Sulfatase domain-containing protein (IDS) in Gallus gallus

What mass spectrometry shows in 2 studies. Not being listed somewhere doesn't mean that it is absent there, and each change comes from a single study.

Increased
- day 15 vs day 1 of chondrogenic culture, in chondrogenic micromass cultures from chicken embryonic limb bud chondroprogenitor cells: 4.4x (n=3)
- day 6 vs day 1 of chondrogenic culture, in chondrogenic micromass cultures from chicken embryonic limb bud chondroprogenitor cells: 3.4x (n=3)

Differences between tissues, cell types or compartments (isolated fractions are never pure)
- migrasomes (collagen) vs cell body, in Gallus gallus embryo cells: 1.9x higher (n=3)
- migrasomes (trypsin) vs cell body, in Gallus gallus embryo cells: 2.3x higher (n=2)